== Proteome of cell bodies of human iPSC-derived i3Neurons grown in Boyden chambers [1-218 of 3060] ==

Human induced pluripotent stem cells were converted into neurons (i3Neurons) by doxycycline-induced expression of a neurogenic transcription factor and grown on porous membranes that let axons cross to the other side. This is the cell body side of the membrane, harvested after the axons alone had received the DMSO vehicle for 4 hours as a control for vincristine exposure.

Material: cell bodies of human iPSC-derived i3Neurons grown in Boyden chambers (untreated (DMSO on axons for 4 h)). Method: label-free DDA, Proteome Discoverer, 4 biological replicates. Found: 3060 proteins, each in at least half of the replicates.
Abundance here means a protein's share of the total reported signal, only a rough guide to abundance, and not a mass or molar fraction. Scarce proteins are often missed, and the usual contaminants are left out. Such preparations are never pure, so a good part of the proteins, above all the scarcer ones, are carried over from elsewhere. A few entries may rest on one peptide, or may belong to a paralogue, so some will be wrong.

H4C1 (Histone H4): 5.4%, known location: nucleus and chromosome; INA (Alpha-internexin): 2.5%; DYNC1H1 (Cytoplasmic dynein 1 heavy chain 1): 1.9%, known location: cytoplasm and cytoskeleton; CLTC (Clathrin heavy chain 1): 1.6%, known location: cytoplasmic vesicle membrane and membrane; MAP1B (Microtubule-associated protein 1B): 1.3%, known location: cytoplasm and cytoskeleton; ATP5F1A (ATP synthase F(1) complex subunit alpha, mitochondrial): 1.3%, known location: mitochondrion and cell membrane; TUBB3 (Tubulin beta-3 chain): 1.3%, known location: cytoplasm and cytoskeleton; GAPDH (Glyceraldehyde-3-phosphate dehydrogenase): 1.2%, known location: cytoplasm and cytosol; DPYSL2 (Dihydropyrimidinase-related protein 2): 1%, known location: cytoplasm and cytosol; ATP5F1B (ATP synthase F(1) complex subunit beta, mitochondrial): 1%, known location: mitochondrion; DPYSL3 (Dihydropyrimidinase-related protein 3): 0.98%, known location: cytoplasm and cell projection; CRMP1 (Dihydropyrimidinase-related protein 1): 0.85%, known location: cytoplasm and cytoskeleton; PKM (Pyruvate kinase PKM): 0.83%, known location: cytoplasm and nucleus; HSPD1 (60 kDa heat shock protein, mitochondrial): 0.82%, known location: mitochondrion; HSPA8 (Heat shock cognate 71 kDa protein): 0.81%, known location: cytoplasm and melanosome.
YWHAZ (14-3-3 protein zeta/delta): 0.74%, known location: cytoplasm and melanosome; SPTAN1 (Spectrin alpha chain, non-erythrocytic 1): 0.73%, known location: cytoplasm and cytoskeleton; FASN (Fatty acid synthase): 0.7%, known location: cytoplasm and melanosome; TKT (Transketolase): 0.69%; TUBB (Tubulin beta chain): 0.66%, known location: cytoplasm and cytoskeleton; HSPA5 (Endoplasmic reticulum chaperone BiP): 0.66%, known location: endoplasmic reticulum and melanosome; HSP90AA1 (Heat shock protein HSP 90-alpha): 0.65%, known location: nucleus and cytoplasm; HSP90AB1 (Heat shock protein HSP 90-beta): 0.64%, known location: cytoplasm and melanosome; UBA1 (Ubiquitin-like modifier-activating enzyme 1): 0.63%, known location: cytoplasm and mitochondrion; LDHB (L-lactate dehydrogenase B chain): 0.6%, known location: cytoplasm and mitochondrion; HSP90B1 (Endoplasmin): 0.57%, known location: endoplasmic reticulum and sarcoplasmic reticulum lumen; EEF2 (Elongation factor 2): 0.55%, known location: cytoplasm and nucleus; YWHAE (14-3-3 protein epsilon): 0.52%, known location: nucleus and cytoplasm; HNRNPK (Heterogeneous nuclear ribonucleoprotein K): 0.52%, known location: cytoplasm and nucleus; HNRNPA2B1 (Heterogeneous nuclear ribonucleoproteins A2/B1): 0.5%, known location: nucleus and nucleoplasm.
NEFM (Neurofilament medium polypeptide): 0.5%, known location: cytoplasm and cytoskeleton; PRKDC (DNA-dependent protein kinase catalytic subunit): 0.48%, known location: nucleus and nucleolus; FSCN1 (Fascin): 0.48%, known location: cytoplasm and cytosol; UCHL1 (Ubiquitin carboxyl-terminal hydrolase isozyme L1): 0.47%, known location: cytoplasm and endoplasmic reticulum; PRDX1 (Peroxiredoxin-1): 0.46%, known location: cytoplasm and melanosome; DPYSL5 (Dihydropyrimidinase-related protein 5): 0.46%, known location: cytoplasm; EEF1A1 (Elongation factor 1-alpha 1): 0.44%, known location: cytoplasm and nucleus; VCP (Transitional endoplasmic reticulum ATPase): 0.44%, known location: cytoplasm and cytosol; ACLY (ATP-citrate synthase): 0.43%, known location: cytoplasm and cytosol; HNRNPA1 (Heterogeneous nuclear ribonucleoprotein A1): 0.42%, known location: nucleus and cytoplasm; H2BC18 (Histone H2B type 2-F): 0.42%, known location: nucleus and chromosome; HK1 (Hexokinase-1): 0.41%, known location: mitochondrion and cytoplasm; ENO1 (Alpha-enolase): 0.4%, known location: cytoplasm and cell membrane; SPTBN1 (Spectrin beta chain, non-erythrocytic 1): 0.4%, known location: cytoplasm and cytoskeleton; HNRNPU (Heterogeneous nuclear ribonucleoprotein U): 0.39%, known location: nucleus and chromosome.
UBA52 (Ubiquitin-ribosomal protein eL40 fusion protein): 0.39%, known location: cytoplasm and nucleus; CALM3 (Calmodulin-3): 0.37%, known location: cytoplasm and cytoskeleton; PRDX2 (Peroxiredoxin-2): 0.36%, known location: cytoplasm; NCAM1 (Neural cell adhesion molecule 1): 0.35%, known location: cell membrane and secreted; CCT8 (T-complex protein 1 subunit theta): 0.34%, known location: cytoplasm and cytoskeleton; HNRNPC (Heterogeneous nuclear ribonucleoproteins C1/C2): 0.33%, known location: nucleus; ANXA6 (Annexin A6): 0.33%, known location: cytoplasm and melanosome; EDIL3 (EGF-like repeat and discoidin I-like domain-containing protein 3): 0.32%, known location: secreted; SLC25A3 (Solute carrier family 25 member 3): 0.32%, known location: mitochondrion; NEFL (Neurofilament light polypeptide): 0.32%, known location: cell projection and axon; PPIA (Peptidyl-prolyl cis-trans isomerase A): 0.31%, known location: cytoplasm and secreted; TPI1 (Triosephosphate isomerase): 0.3%, known location: cytoplasm; ALDOA (Fructose-bisphosphate aldolase A): 0.3%, known location: cytoplasm and myofibril; IDH1 (Isocitrate dehydrogenase [NADP] cytoplasmic): 0.3%, known location: cytoplasm and cytosol; CAND1 (Cullin-associated NEDD8-dissociated protein 1): 0.29%, known location: cytoplasm and nucleus.
SPIRE2 (Protein spire homolog 2): 0.29%, known location: cytoplasm and cytoskeleton; PGK1 (Phosphoglycerate kinase 1): 0.28%, known location: cytoplasm and cytosol; PDIA3 (Protein disulfide-isomerase A3): 0.28%, known location: endoplasmic reticulum and melanosome; ATP1A3 (Sodium/potassium-transporting ATPase subunit alpha-3): 0.28%, known location: cell membrane; MATR3 (Matrin-3): 0.28%, known location: nucleus; HSPA1B (Heat shock 70 kDa protein 1B): 0.28%, known location: cytoplasm and cytoskeleton; CKB (Creatine kinase B-type): 0.28%, known location: cytoplasm and cytosol; VDAC2 (Non-selective voltage-gated ion channel VDAC2): 0.28%, known location: mitochondrion and membrane; CCT2 (T-complex protein 1 subunit beta): 0.28%, known location: cytoplasm; RTN4 (Reticulon-4): 0.27%, known location: endoplasmic reticulum and cell membrane; SNCG (Gamma-synuclein): 0.27%, known location: cytoplasm and perinuclear region; MDH2 (Malate dehydrogenase, mitochondrial): 0.27%, known location: mitochondrion; MACROH2A2 (Core histone macro-H2A.2): 0.27%, known location: nucleus and chromosome; GPI (Glucose-6-phosphate isomerase): 0.27%, known location: cytoplasm and secreted; PHB2 (Prohibitin-2): 0.27%, known location: mitochondrion and cytoplasm.
TUBA1A (Tubulin alpha-1A chain): 0.27%, known location: cytoplasm and cytoskeleton; YWHAG (14-3-3 protein gamma): 0.26%, known location: cytoplasm and cytosol; GANAB (Neutral alpha-glucosidase AB): 0.26%, known location: endoplasmic reticulum and Golgi; L1CAM (Neural cell adhesion molecule L1): 0.26%, known location: cell membrane and cell projection; MYH10 (Myosin-10): 0.26%, known location: cell projection and lamellipodium; XRCC6 (X-ray repair cross-complementing protein 6): 0.25%, known location: nucleus and chromosome; XRCC5 (X-ray repair cross-complementing protein 5): 0.25%, known location: nucleus and nucleolus; HYOU1 (Hypoxia up-regulated protein 1): 0.25%, known location: endoplasmic reticulum; TUBB2B (Tubulin beta-2B chain): 0.24%, known location: cytoplasm and cytoskeleton; TUFM (Elongation factor Tu, mitochondrial): 0.24%, known location: mitochondrion; PPP2R1A (Serine/threonine-protein phosphatase 2A 65 kDa regulatory subunit A alpha isoform): 0.24%, known location: cytoplasm and nucleus; CCT6A (T-complex protein 1 subunit zeta): 0.24%, known location: cytoplasm; HNRNPA3 (Heterogeneous nuclear ribonucleoprotein A3): 0.24%, known location: nucleus; CALR (Calreticulin): 0.24%, known location: endoplasmic reticulum and cytoplasm; DHX9 (ATP-dependent RNA helicase A): 0.23%, known location: nucleus and nucleoplasm.
CCT4 (T-complex protein 1 subunit delta): 0.23%, known location: cytoplasm and melanosome; DPYSL4 (Dihydropyrimidinase-related protein 4): 0.23%, known location: cytoplasm; GOT2 (Aspartate aminotransferase, mitochondrial): 0.23%, known location: mitochondrion and cell membrane; SFPQ (Splicing factor, proline- and glutamine-rich): 0.22%, known location: nucleus and cytoplasm; TCP1 (T-complex protein 1 subunit alpha): 0.22%, known location: cytoplasm and cytosol; PHB1 (Prohibitin 1): 0.22%, known location: mitochondrion and nucleus; GDI1 (Rab GDP dissociation inhibitor alpha): 0.22%, known location: cytoplasm and Golgi; HSPA9 (Stress-70 protein, mitochondrial): 0.21%, known location: mitochondrion and nucleus; DBN1 (Drebrin): 0.21%, known location: cytoplasm and cell projection; TUBA4A (Tubulin alpha-4A chain): 0.21%, known location: cytoplasm and cytoskeleton; VDAC1 (Non-selective voltage-gated ion channel VDAC1): 0.2%, known location: mitochondrion and cell membrane; ANXA5 (Annexin A5): 0.2%; STXBP1 (Syntaxin-binding protein 1): 0.2%, known location: cytoplasm and cytosol; CCT5 (T-complex protein 1 subunit epsilon): 0.2%, known location: cytoplasm and cytoskeleton; PGD (6-phosphogluconate dehydrogenase, decarboxylating): 0.19%, known location: cytoplasm.
NONO (Non-POU domain-containing octamer-binding protein): 0.19%, known location: nucleus and nucleolus; ACO2 (Aconitate hydratase, mitochondrial): 0.18%, known location: mitochondrion; HSPA4 (Heat shock 70 kDa protein 4): 0.18%, known location: cytoplasm; ATP6V1A (V-type proton ATPase catalytic subunit A): 0.18%, known location: cytoplasm and cytosol; CCT3 (T-complex protein 1 subunit gamma): 0.18%, known location: cytoplasm; ENO2 (Gamma-enolase): 0.18%, known location: cytoplasm and cell membrane; CANX (Calnexin): 0.18%, known location: endoplasmic reticulum and mitochondrion; HNRNPM (Heterogeneous nuclear ribonucleoprotein M): 0.18%, known location: nucleus and nucleolus; DDB1 (DNA damage-binding protein 1): 0.17%, known location: cytoplasm and nucleus; CCT7 (T-complex protein 1 subunit eta): 0.17%, known location: cytoplasm; CFL1 (Cofilin-1): 0.17%, known location: nucleus and cytoplasm; TAGLN3 (Transgelin-3): 0.17%; NPEPPS (Puromycin-sensitive aminopeptidase): 0.17%, known location: cytoplasm and cytosol; EEF1A2 (Elongation factor 1-alpha 2): 0.17%, known location: endoplasmic reticulum; ILF2 (Interleukin enhancer-binding factor 2): 0.17%, known location: nucleus and nucleolus.
HNRNPL (Heterogeneous nuclear ribonucleoprotein L): 0.17%, known location: nucleus and nucleoplasm; ACAT2 (Acetyl-CoA acetyltransferase, cytosolic): 0.16%, known location: cytoplasm and cytosol; EEF1G (Elongation factor 1-gamma): 0.16%; GNAO1 (Guanine nucleotide-binding protein G(o) subunit alpha): 0.16%, known location: cell membrane and membrane; YWHAQ (14-3-3 protein theta): 0.16%, known location: cytoplasm; CS (Citrate synthase, mitochondrial): 0.16%, known location: mitochondrion; NPM1 (Nucleophosmin): 0.16%, known location: nucleus and nucleolus; MYO5A (Unconventional myosin-Va): 0.15%; ANK2 (Ankyrin-2): 0.15%, known location: cytoplasm and cytoskeleton; ILF3 (Interleukin enhancer-binding factor 3): 0.15%, known location: nucleus and nucleolus; CNTN1 (Contactin-1): 0.15%, known location: cell membrane; GLUD1 (Glutamate dehydrogenase 1, mitochondrial): 0.15%, known location: mitochondrion and endoplasmic reticulum; LRPPRC (Leucine-rich PPR motif-containing protein, mitochondrial): 0.15%, known location: mitochondrion and nucleus; STMN1 (Stathmin): 0.15%, known location: cytoplasm and cytoskeleton; H1-5 (Histone H1.5): 0.15%, known location: nucleus and chromosome.
DCX (Neuronal migration protein doublecortin): 0.14%, known location: cytoplasm and cell projection; PSMD2 (26S proteasome non-ATPase regulatory subunit 2): 0.14%; RBP1 (Retinol-binding protein 1): 0.14%, known location: cytoplasm and lipid droplet; PDIA4 (Protein disulfide-isomerase A4): 0.14%, known location: endoplasmic reticulum and melanosome; RUFY3 (Protein RUFY3): 0.14%, known location: cytoplasm and endomembrane system; GAP43 (Neuromodulin): 0.14%, known location: cell membrane and cell projection; HMGCS1 (Hydroxymethylglutaryl-CoA synthase, cytoplasmic): 0.14%, known location: cytoplasm; TRIM28 (Transcription intermediary factor 1-beta): 0.14%, known location: nucleus; PGAM1 (Phosphoglycerate mutase 1): 0.14%; VDAC3 (Non-selective voltage-gated ion channel VDAC3): 0.14%, known location: mitochondrion and membrane; P4HB (Protein disulfide-isomerase): 0.14%, known location: endoplasmic reticulum and melanosome; MACROH2A1 (Core histone macro-H2A.1): 0.14%, known location: nucleus and chromosome; KPNB1 (Importin subunit beta-1): 0.14%, known location: cytoplasm and nucleus; CKAP4 (Cytoskeleton-associated protein 4): 0.13%, known location: endoplasmic reticulum and cell membrane; HNRNPD (Heterogeneous nuclear ribonucleoprotein D0): 0.13%, known location: nucleus and cytoplasm.
RPS9 (Small ribosomal subunit protein uS4): 0.13%, known location: cytoplasm and nucleus; YWHAH (14-3-3 protein eta): 0.13%; IGF2BP1 (Insulin-like growth factor 2 mRNA-binding protein 1): 0.13%, known location: nucleus and cytoplasm; NCL (Nucleolin): 0.13%, known location: nucleus and nucleolus; RPL4 (Large ribosomal subunit protein uL4): 0.13%, known location: cytoplasm; RAN (GTP-binding nuclear protein Ran): 0.13%, known location: nucleus and cytoplasm; IDH2 (Isocitrate dehydrogenase [NADP], mitochondrial): 0.13%, known location: mitochondrion; PGM2L1 (Glucose 1,6-bisphosphate synthase): 0.13%, known location: cytoplasm and cytosol; RPN1 (Dolichyl-diphosphooligosaccharide--protein glycosyltransferase subunit 1): 0.12%, known location: endoplasmic reticulum and melanosome; RPSA (Small ribosomal subunit protein uS2): 0.12%, known location: cell membrane and cytoplasm; TOP2B (DNA topoisomerase 2-beta): 0.12%, known location: nucleus and nucleolus; LMNB1 (Lamin-B1): 0.12%, known location: nucleus; GSTP1 (Glutathione S-transferase P): 0.12%, known location: cytoplasm and mitochondrion; ATP5F1C (ATP synthase F(1) complex subunit gamma, mitochondrial): 0.12%, known location: mitochondrion; UGGT1 (UDP-glucose:glycoprotein glucosyltransferase 1): 0.12%, known location: endoplasmic reticulum.
RPL6 (Large ribosomal subunit protein eL6): 0.12%, known location: cytoplasm and cytosol; NNT (NAD(P) transhydrogenase, mitochondrial): 0.11%, known location: mitochondrion; ATP1B1 (Sodium/potassium-transporting ATPase subunit beta-1): 0.11%, known location: cell membrane and apical cell membrane; PPIB (Peptidyl-prolyl cis-trans isomerase B): 0.11%, known location: virion and endoplasmic reticulum; KIF5C (Kinesin heavy chain isoform 5C): 0.11%, known location: cytoplasm and cytoskeleton; STIP1 (Stress-induced-phosphoprotein 1): 0.11%, known location: cytoplasm and nucleus; YWHAB (14-3-3 protein beta/alpha): 0.11%, known location: cytoplasm and melanosome; HP1BP3 (Heterochromatin protein 1-binding protein 3): 0.11%, known location: nucleus and chromosome; HSPA12A (Heat shock 70 kDa protein 12A): 0.11%, known location: cytoplasm and nucleus; DDX17 (Probable ATP-dependent RNA helicase DDX17): 0.11%, known location: nucleus and nucleolus; PARP1 (Poly [ADP-ribose] polymerase 1): 0.11%, known location: chromosome and nucleus; RTN1 (Reticulon-1): 0.11%, known location: endoplasmic reticulum and Golgi; GDI2 (Rab GDP dissociation inhibitor beta): 0.11%, known location: cytoplasm and membrane; RPLP0 (Large ribosomal subunit protein uL10): 0.11%, known location: nucleus and cytoplasm; ATP5PO (ATP synthase peripheral stalk subunit OSCP, mitochondrial): 0.11%, known location: mitochondrion.
ACOT7 (Cytosolic acyl coenzyme A thioester hydrolase): 0.11%, known location: cytoplasm and cytosol; BASP1 (Brain acid soluble protein 1): 0.11%, known location: cell membrane and cell projection; HUWE1 (E3 ubiquitin-protein ligase HUWE1): 0.11%, known location: cytoplasm and nucleus; PLD3 (5'-3' exonuclease PLD3): 0.1%, known location: endoplasmic reticulum and lysosome; LDHA (L-lactate dehydrogenase A chain): 0.1%, known location: cytoplasm; PAFAH1B1 (Platelet-activating factor acetylhydrolase IB subunit beta): 0.1%, known location: cytoplasm and cytoskeleton; KRT8 (Keratin, type II cytoskeletal 8): 0.1%, known location: cytoplasm and nucleus; IMMT (MICOS complex subunit MIC60): 0.1%, known location: mitochondrion; RBMX (RNA-binding motif protein, X chromosome): 0.1%, known location: nucleus; RPS3 (Small ribosomal subunit protein uS3): 0.1%, known location: cytoplasm and nucleus; VAT1 (Synaptic vesicle membrane protein VAT-1 homolog): 0.1%, known location: cytoplasm and mitochondrion; ATP5PB (ATP synthase peripheral stalk subunit b, mitochondrial): 0.1%, known location: mitochondrion; FLNB (Filamin-B): 0.099%, known location: cytoplasm and cell cortex; PFN1 (Profilin-1): 0.098%, known location: cytoplasm and cytoskeleton; WDR1 (WD repeat-containing protein 1): 0.098%, known location: cytoplasm and cytoskeleton.
VPS35 (Vacuolar protein sorting-associated protein 35): 0.097%, known location: cytoplasm and membrane; MDH1 (Malate dehydrogenase, cytoplasmic): 0.097%, known location: cytoplasm and cytosol; SPTBN2 (Spectrin beta chain, non-erythrocytic 2): 0.096%, known location: cytoplasm and cytoskeleton; SF3B3 (Splicing factor 3B subunit 3): 0.096%, known location: nucleus; PAFAH1B3 (Platelet-activating factor acetylhydrolase IB subunit alpha1): 0.094%, known location: cytoplasm; ACADM (Medium-chain specific acyl-CoA dehydrogenase, mitochondrial): 0.091%, known location: mitochondrion; RPL3 (Large ribosomal subunit protein uL3): 0.09%, known location: nucleus and nucleolus; PRDX5 (Peroxiredoxin-5, mitochondrial): 0.09%, known location: mitochondrion and cytoplasm; FH (Fumarate hydratase, mitochondrial): 0.09%, known location: mitochondrion and cytoplasm; RPS4X (Small ribosomal subunit protein eS4, X isoform): 0.089%, known location: cytoplasm and nucleus; PRPF8 (Pre-mRNA-processing-splicing factor 8): 0.089%, known location: nucleus; H2AC21 (Histone H2A type 2-B): 0.089%, known location: nucleus and chromosome; NDUFS1 (NADH-ubiquinone oxidoreductase 75 kDa subunit, mitochondrial): 0.089%, known location: mitochondrion; RPL7 (Large ribosomal subunit protein uL30): 0.089%, known location: cytoplasm; SLC25A11 (Mitochondrial 2-oxoglutarate/malate carrier protein): 0.088%, known location: mitochondrion.
GARS1 (Glycine--tRNA ligase): 0.088%, known location: cytoplasm and cell projection; MAP2 (Microtubule-associated protein 2): 0.088%, known location: cytoplasm and cytoskeleton; TUBB2A (Tubulin beta-2A chain): 0.088%, known location: cytoplasm and cytoskeleton; RALY (RNA-binding protein Raly): 0.087%, known location: nucleus; DYNC1LI1 (Cytoplasmic dynein 1 light intermediate chain 1): 0.087%, known location: cytoplasm and chromosome; PSMD3 (26S proteasome non-ATPase regulatory subunit 3): 0.086%; UQCRC1 (Cytochrome b-c1 complex subunit 1, mitochondrial): 0.085%, known location: mitochondrion; KRT18 (Keratin, type I cytoskeletal 18): 0.085%, known location: nucleus and cytoplasm.

Histone H4 leads the list, and nuclear RNA-binding proteins (HNRNPK, HNRNPA2B1, HNRNPA1, HNRNPU), DNA-PK and the ER chaperones BiP and endoplasmin rank high, consistent with a fraction that holds nuclei and the secretory machinery. Neuronal cytoskeletal proteins such as alpha-internexin, MAP1B and beta-III tubulin remain abundant because this side also contains neurites that did not cross the membrane.